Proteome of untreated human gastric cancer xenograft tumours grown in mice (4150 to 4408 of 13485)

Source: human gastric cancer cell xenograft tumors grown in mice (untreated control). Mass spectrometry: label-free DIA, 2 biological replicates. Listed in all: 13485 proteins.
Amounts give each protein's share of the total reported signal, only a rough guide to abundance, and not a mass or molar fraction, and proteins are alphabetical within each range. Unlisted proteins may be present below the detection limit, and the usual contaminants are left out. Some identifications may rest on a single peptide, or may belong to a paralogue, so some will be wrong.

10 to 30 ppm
* Acox3 (Peroxisomal acyl-coenzyme A oxidase 3) from Mus musculus
* ACSL1 (Long-chain-fatty-acid--CoA ligase 1) from Homo sapiens
* Ahcy (Adenosylhomocysteinase) from Mus musculus
* AKAP8L (A-kinase anchor protein 8-like) from Homo sapiens
* Aldh18a1 (Delta-1-pyrroline-5-carboxylate synthase) from Mus musculus
* Aldh7a1 (Alpha-aminoadipic semialdehyde dehydrogenase) from Mus musculus
* ANKRD11 (Ankyrin repeat domain-containing protein 11) from Homo sapiens
* Anln (Anillin) from Mus musculus
* Apob (Apolipoprotein B-100) from Mus musculus
* APOO (MICOS complex subunit MIC26) from Homo sapiens
* ARAF (Serine/threonine-protein kinase A-Raf) from Homo sapiens
* ARFGAP2 (ADP-ribosylation factor GTPase-activating protein 2) from Homo sapiens
* ARFRP1 (ADP-ribosylation factor-related protein 1) from Homo sapiens
* ARHGAP35 (Rho GTPase-activating protein 35) from Homo sapiens
* ARHGAP5 (Rho GTPase-activating protein 5) from Homo sapiens
* ATG16L1 (Autophagy-related protein 16-1) from Homo sapiens
* ATL1 (Atlastin-1) from Homo sapiens
* Atp6v0c (V-type proton ATPase 16 kDa proteolipid subunit c) from Mus musculus
* AVEN (Cell death regulator Aven) from Homo sapiens
* BABAM1 (BRISC and BRCA1-A complex member 1) from Homo sapiens
* Banf1 (Barrier-to-autointegration factor) from Mus musculus
* BBS1 (BBSome complex member BBS1) from Homo sapiens
* Bcl9l (B-cell CLL/lymphoma 9-like protein) from Mus musculus
* BDH2 (Dehydrogenase/reductase SDR family member 6) from Homo sapiens
* BLOC1S1 (Biogenesis of lysosome-related organelles complex 1 subunit 1) from Homo sapiens
* BNIP1 (Vesicle transport protein SEC20) from Homo sapiens
* BPGM (Bisphosphoglycerate mutase) from Homo sapiens
* BYSL (Bystin) from Homo sapiens
* C11orf54 (Ester hydrolase C11orf54) from Homo sapiens
* C2orf68 (UPF0561 protein C2orf68) from Homo sapiens
* C8a (Complement component C8 alpha chain) from Mus musculus
* CAAP1 (Caspase activity and apoptosis inhibitor 1) from Homo sapiens
* CALCOCO1 (Calcium-binding and coiled-coil domain-containing protein 1) from Homo sapiens
* CBL (E3 ubiquitin-protein ligase CBL) from Homo sapiens
* CBX8 (Chromobox protein homolog 8) from Homo sapiens
* CCDC82 (Coiled-coil domain-containing protein 82) from Homo sapiens
* CCDC88A (Girdin) from Homo sapiens
* CCNK (Cyclin-K) from Homo sapiens
* Cd180 (CD180 antigen) from Mus musculus
* Cd47 (Leukocyte surface antigen CD47) from Mus musculus
* Cd5l (CD5 antigen-like) from Mus musculus
* Cd72 (B-cell differentiation antigen CD72) from Mus musculus
* CD74 (HLA class II histocompatibility antigen gamma chain) from Homo sapiens
* Cd99 (CD99 antigen) from Mus musculus
* CDC26 (Anaphase-promoting complex subunit CDC26) from Homo sapiens
* CDK17 (Cyclin-dependent kinase 17) from Homo sapiens
* CDK19 (Cyclin-dependent kinase 19) from Homo sapiens
* CDK2 (Cyclin-dependent kinase 2) from Homo sapiens
* CDK6 (Cyclin-dependent kinase 6) from Homo sapiens
* CEP43 (Centrosomal protein 43) from Homo sapiens
* CERS6 (Ceramide synthase 6) from Homo sapiens
* CHAC2 (Glutathione-specific gamma-glutamylcyclotransferase 2) from Homo sapiens
* CHCHD4 (Mitochondrial intermembrane space import and assembly protein 40) from Homo sapiens
* CHMP7 (Charged multivesicular body protein 7) from Homo sapiens
* CMC2 (COX assembly mitochondrial protein 2 homolog) from Homo sapiens
* CNPY4 (Protein canopy homolog 4) from Homo sapiens
* Col18a1 (Collagen alpha-1(XVIII) chain) from Mus musculus
* COL7A1 (Collagen alpha-1(VII) chain) from Homo sapiens
* Cox5a (Cytochrome c oxidase subunit 5A, mitochondrial) from Mus musculus
* CPSF4 (Cleavage and polyadenylation specificity factor subunit 4) from Homo sapiens
* CREBBP (CREB-binding protein) from Homo sapiens
* Csrp2 (Cysteine and glycine-rich protein 2) from Mus musculus
* CTSS (Cathepsin S) from Homo sapiens
* CTTNBP2NL (CTTNBP2 N-terminal-like protein) from Homo sapiens
* CUX1 (Homeobox protein cut-like 1) from Homo sapiens
* CWF19L1 (CWF19-like protein 1) from Homo sapiens
* CYFIP1 (Cytoplasmic FMR1-interacting protein 1) from Homo sapiens
* Dctn2 (Dynactin subunit 2) from Mus musculus
* DCUN1D1 (DCN1-like protein 1) from Homo sapiens
* DDX28 (Probable ATP-dependent RNA helicase DDX28) from Homo sapiens
* DHX30 (ATP-dependent RNA helicase DHX30) from Homo sapiens
* DHX57 (Putative ATP-dependent RNA helicase DHX57) from Homo sapiens
* Dhx58 (ATP-dependent RNA helicase DHX58) from Mus musculus
* Diaph2 (Protein diaphanous homolog 2) from Mus musculus
* DIS3L2 (DIS3-like exonuclease 2) from Homo sapiens
* DMAC1 (Distal membrane-arm assembly complex protein 1) from Homo sapiens
* Dnase2b (Deoxyribonuclease-2-beta) from Mus musculus
* Dpm1 (Dolichol-phosphate mannosyltransferase subunit 1) from Mus musculus
* Dysf (Dysferlin) from Mus musculus
* EIF2D (Eukaryotic translation initiation factor 2D) from Homo sapiens
* Eif2s3y (Eukaryotic translation initiation factor 2 subunit 3, Y-linked) from Mus musculus
* ELMOD2 (ELMO domain-containing protein 2) from Homo sapiens
* ELP1 (Elongator complex protein 1) from Homo sapiens
* EMC10 (ER membrane protein complex subunit 10) from Homo sapiens
* ERAL1 (GTPase Era, mitochondrial) from Homo sapiens
* ESF1 (ESF1 homolog) from Homo sapiens
* Esyt1 (Extended synaptotagmin-1) from Mus musculus
* Etfdh (Electron transfer flavoprotein-ubiquinone oxidoreductase, mitochondrial) from Mus musculus
* Ethe1 (Persulfide dioxygenase ETHE1, mitochondrial) from Mus musculus
* EXOC5 (Exocyst complex component 5) from Homo sapiens
* EXOC6B (Exocyst complex component 6B) from Homo sapiens
* EXOSC1 (Exosome complex component CSL4) from Homo sapiens
* Fbln1 (Fibulin-1) from Mus musculus
* FMR1 (Fragile X messenger ribonucleoprotein 1) from Homo sapiens
* GCDH (Glutaryl-CoA dehydrogenase, mitochondrial) from Homo sapiens
* GMDS (GDP-mannose 4,6 dehydratase) from Homo sapiens
* GPAA1 (GPI-anchor transamidase component GPAA1) from Homo sapiens
* GPAT3 (Glycerol-3-phosphate acyltransferase 3) from Homo sapiens
* GPD1L (Glycerol-3-phosphate dehydrogenase 1-like protein) from Homo sapiens
* GPKOW (G-patch domain and KOW motifs-containing protein) from Homo sapiens
* GSTZ1 (Maleylacetoacetate isomerase) from Homo sapiens
* H1-3 (Histone H1.3) from Mus musculus
* HAGH (Hydroxyacylglutathione hydrolase, mitochondrial) from Homo sapiens
* HEATR5B (HEAT repeat-containing protein 5B) from Homo sapiens
* HEXIM1 (Protein HEXIM1) from Homo sapiens
* HMGCS1 (Hydroxymethylglutaryl-CoA synthase, cytoplasmic) from Homo sapiens
* Hpcal1 (Hippocalcin-like protein 1) from Mus musculus
* HPS6 (BLOC-2 complex member HPS6) from Homo sapiens
* Hyou1 (Hypoxia up-regulated protein 1) from Mus musculus
* ICMT (Protein-S-isoprenylcysteine O-methyltransferase) from Homo sapiens
* Ifit3 (Interferon-induced protein with tetratricopeptide repeats 3) from Mus musculus
* IFT27 (Intraflagellar transport protein 27 homolog) from Homo sapiens
* Il10rb (Interleukin-10 receptor subunit beta) from Mus musculus
* IL31RA (Interleukin-31 receptor subunit alpha) from Homo sapiens
* IMP4 (U3 small nucleolar ribonucleoprotein protein IMP4) from Homo sapiens
* IMPACT (Protein IMPACT) from Homo sapiens
* INPPL1 (Phosphatidylinositol 3,4,5-trisphosphate 5-phosphatase 2) from Homo sapiens
* INTS1 (Integrator complex subunit 1) from Homo sapiens
* INTS10 (Integrator complex subunit 10) from Homo sapiens
* IRGQ (Immunity-related GTPase family Q protein) from Homo sapiens
* Itgam (Integrin alpha-M) from Mus musculus
* Itgav (Integrin alpha-V) from Mus musculus
* ITGB5 (Integrin beta-5) from Homo sapiens
* KDM5C (Lysine-specific demethylase 5C) from Homo sapiens
* KDSR (3-ketodihydrosphingosine reductase) from Homo sapiens
* KIAA1143 (Uncharacterized protein KIAA1143) from Homo sapiens
* KIF16B (Kinesin-like protein KIF16B) from Homo sapiens
* KLHL21 (Kelch-like protein 21) from Homo sapiens
* KNL1 (Outer kinetochore KNL1 complex subunit KNL1) from Homo sapiens
* KNTC1 (Kinetochore-associated protein 1) from Homo sapiens
* LACTB (Serine beta-lactamase-like protein LACTB, mitochondrial) from Homo sapiens
* LAMB1 (Laminin subunit beta-1) from Homo sapiens
* LAMTOR3 (Ragulator complex protein LAMTOR3) from Homo sapiens
* LMF2 (Lipase maturation factor 2) from Homo sapiens
* LMTK2 (Serine/threonine-protein kinase LMTK2) from Homo sapiens
* Lpcat2 (Lysophosphatidylcholine acyltransferase 2) from Mus musculus
* LRRC8C (Volume-regulated anion channel subunit LRRC8C) from Homo sapiens
* MAP2K3 (Dual specificity mitogen-activated protein kinase kinase 3) from Homo sapiens
* MAPKAPK3 (MAP kinase-activated protein kinase 3) from Homo sapiens
* Mapre1 (Microtubule-associated protein RP/EB family member 1) from Mus musculus
* MBD3 (Methyl-CpG-binding domain protein 3) from Homo sapiens
* MED25 (Mediator of RNA polymerase II transcription subunit 25) from Homo sapiens
* METTL9 (Protein-L-histidine N-pros-methyltransferase) from Homo sapiens
* MEX3C (RNA-binding E3 ubiquitin-protein ligase MEX3C) from Homo sapiens
* MFF (Mitochondrial fission factor) from Homo sapiens
* MGA (MAX gene-associated protein) from Homo sapiens
* MINPP1 (Multiple inositol polyphosphate phosphatase 1) from Homo sapiens
* Mmp3 (Stromelysin-1) from Mus musculus
* MRFAP1 (MORF4 family-associated protein 1) from Homo sapiens
* MRGBP (MRG/MORF4L-binding protein) from Homo sapiens
* MRPL27 (Large ribosomal subunit protein bL27m) from Homo sapiens
* MRPL44 (Large ribosomal subunit protein mL44) from Homo sapiens
* MRPS10 (Small ribosomal subunit protein uS10m) from Homo sapiens
* MRPS18A (Large ribosomal subunit protein mL66) from Homo sapiens
* MRPS27 (Small ribosomal subunit protein mS27) from Homo sapiens
* MT-ND2 (NADH-ubiquinone oxidoreductase chain 2) from Homo sapiens
* MVB12A (Multivesicular body subunit 12A) from Homo sapiens
* MVK (Mevalonate kinase) from Homo sapiens
* MYADM (Myeloid-associated differentiation marker) from Homo sapiens
* Mybbp1a (Myb-binding protein 1A) from Mus musculus
* MYO1C (Unconventional myosin-Ic) from Homo sapiens
* NAA30 (N-alpha-acetyltransferase 30) from Homo sapiens
* NAV1 (Neuron navigator 1) from Homo sapiens
* NCBP2 (Nuclear cap-binding protein subunit 2) from Homo sapiens
* NELFCD (Negative elongation factor C/D) from Homo sapiens
* NELFE (Negative elongation factor E) from Homo sapiens
* NENF (Neudesin) from Homo sapiens
* NF2 (Merlin) from Homo sapiens
* NFYC (Nuclear transcription factor Y subunit gamma) from Homo sapiens
* Niban1 (Protein Niban 1) from Mus musculus
* NIPBL (Nipped-B-like protein) from Homo sapiens
* NOL11 (Nucleolar protein 11) from Homo sapiens
* Nol7 (U3 small nucleolar RNA-associated protein NOL7) from Mus musculus
* Npm1 (Nucleophosmin) from Mus musculus
* Nubp2 (Cytosolic Fe-S cluster assembly factor NUBP2) from Mus musculus
* Nudt2 (Bis(5'-nucleosyl)-tetraphosphatase [asymmetrical]) from Mus musculus
* OLFML3 (Olfactomedin-like protein 3) from Homo sapiens
* OS9 (Protein OS-9) from Homo sapiens
* P01843 (Ig lambda-1 chain C region) from Mus musculus
* P04224 (H-2 class II histocompatibility antigen, E-K alpha chain) from Mus musculus
* Pck2 (Phosphoenolpyruvate carboxykinase [GTP], mitochondrial) from Mus musculus
* PDF (Peptide deformylase, mitochondrial) from Homo sapiens
* PDIA5 (Protein disulfide-isomerase A5) from Homo sapiens
* PDZD11 (PDZ domain-containing protein 11) from Homo sapiens
* PEX6 (Peroxisomal ATPase PEX6) from Homo sapiens
* PGRMC2 (Membrane-associated progesterone receptor component 2) from Homo sapiens
* PGS1 (CDP-diacylglycerol--glycerol-3-phosphate 3-phosphatidyltransferase, mitochondrial) from Homo sapiens
* PHAX (Phosphorylated adapter RNA export protein) from Homo sapiens
* PHYHD1 (Phytanoyl-CoA dioxygenase domain-containing protein 1) from Homo sapiens
* PIH1D1 (PIH1 domain-containing protein 1) from Homo sapiens
* PITRM1 (Presequence protease, mitochondrial) from Homo sapiens
* PLEKHF2 (Pleckstrin homology domain-containing family F member 2) from Homo sapiens
* Pml (Protein PML) from Mus musculus
* PNKP (Bifunctional polynucleotide phosphatase/kinase) from Homo sapiens
* PNO1 (RNA-binding protein PNO1) from Homo sapiens
* POLA2 (DNA polymerase alpha subunit B) from Homo sapiens
* POLR1G (DNA-directed RNA polymerase I subunit RPA34) from Homo sapiens
* Por (NADPH--cytochrome P450 reductase) from Mus musculus
* Ppp2r5a (Serine/threonine-protein phosphatase 2A 56 kDa regulatory subunit alpha isoform) from Mus musculus
* PRIM1 (DNA primase small subunit) from Homo sapiens
* PRKACB (cAMP-dependent protein kinase catalytic subunit beta) from Homo sapiens
* PRKAR2B (cAMP-dependent protein kinase type II-beta regulatory subunit) from Homo sapiens
* Psma1 (Proteasome subunit alpha type-1) from Mus musculus
* Psmd13 (26S proteasome non-ATPase regulatory subunit 13) from Mus musculus
* Ptpa (Serine/threonine-protein phosphatase 2A activator) from Mus musculus
* PUM2 (Pumilio homolog 2) from Homo sapiens
* Pycard (Apoptosis-associated speck-like protein containing a CARD) from Mus musculus
* QSOX2 (Sulfhydryl oxidase 2) from Homo sapiens
* RACGAP1 (Rac GTPase-activating protein 1) from Homo sapiens
* RICTOR (Rapamycin-insensitive companion of mTOR) from Homo sapiens
* RIPK1 (Receptor-interacting serine/threonine-protein kinase 1) from Homo sapiens
* RIPK2 (Receptor-interacting serine/threonine-protein kinase 2) from Homo sapiens
* RMDN3 (Regulator of microtubule dynamics protein 3) from Homo sapiens
* RMND1 (Required for meiotic nuclear division protein 1 homolog) from Homo sapiens
* Rnase4 (Ribonuclease 4) from Mus musculus
* RNASEH2C (Ribonuclease H2 subunit C) from Homo sapiens
* RPP14 (Ribonuclease P protein subunit p14) from Homo sapiens
* Rps27a (Ubiquitin-ribosomal protein eS31 fusion protein) from Mus musculus
* RRP15 (RRP15-like protein) from Homo sapiens
* RSRC2 (Arginine/serine-rich coiled-coil protein 2) from Homo sapiens
* SCAMP4 (Secretory carrier-associated membrane protein 4) from Homo sapiens
* Septin9 (Septin-9) from Mus musculus
* SERPING1 (Plasma protease C1 inhibitor) from Homo sapiens
* SH3PXD2B (SH3 and PX domain-containing protein 2B) from Homo sapiens
* Shtn1 (Shootin-1) from Mus musculus
* SLC12A4 (Solute carrier family 12 member 4) from Homo sapiens
* SLC35A2 (UDP-galactose translocator) from Homo sapiens
* SPECC1L (Cytospin-A) from Homo sapiens
* Sri (Sorcin) from Mus musculus
* STAU2 (Double-stranded RNA-binding protein Staufen homolog 2) from Homo sapiens
* STK25 (Serine/threonine-protein kinase 25) from Homo sapiens
* STK4 (Serine/threonine-protein kinase 4) from Homo sapiens
* STX18 (Syntaxin-18) from Homo sapiens
* TACC2 (Transforming acidic coiled-coil-containing protein 2) from Homo sapiens
* TADA2B (Transcriptional adapter 2-beta) from Homo sapiens
* Tbxas1 (Thromboxane-A synthase) from Mus musculus
* Tcp1 (T-complex protein 1 subunit alpha) from Mus musculus
* THUMPD3 (tRNA (guanine(6)-N(2))-methyltransferase THUMP3) from Homo sapiens
* TM9SF1 (Transmembrane 9 superfamily member 1) from Homo sapiens
* TMA16 (Translation machinery-associated protein 16) from Homo sapiens
* TMEM38B (Trimeric intracellular cation channel type B) from Homo sapiens
* TNRC6B (Trinucleotide repeat-containing gene 6B protein) from Homo sapiens
* Trappc6b (Trafficking protein particle complex subunit 6B) from Mus musculus
* TTN (Titin) from Homo sapiens
* TUFT1 (Tuftelin) from Homo sapiens
* TXNDC9 (Thioredoxin domain-containing protein 9) from Homo sapiens
* UCK2 (Uridine-cytidine kinase 2) from Homo sapiens
* UNC119B (Protein unc-119 homolog B) from Homo sapiens
* USP13 (Ubiquitin carboxyl-terminal hydrolase 13) from Homo sapiens
* Vma22 (Vacuolar ATPase assembly protein VMA22) from Mus musculus
* VTI1B (Vesicle transport through interaction with t-SNAREs homolog 1B) from Homo sapiens
* WDR4 (tRNA (guanine-N(7)-)-methyltransferase non-catalytic subunit WDR4) from Homo sapiens
* WDR48 (WD repeat-containing protein 48) from Homo sapiens
* WLS (Protein wntless homolog) from Homo sapiens
* WWTR1 (WW domain-containing transcription regulator protein 1) from Homo sapiens
* Xpo5 (Exportin-5) from Mus musculus
* Xrn1 (5'-3' exoribonuclease 1) from Mus musculus
* Zc3hav1 (Zinc finger CCCH-type antiviral protein 1) from Mus musculus
* ZWINT (Outer kinetochore KNL1 complex subunit ZWINT) from Homo sapiens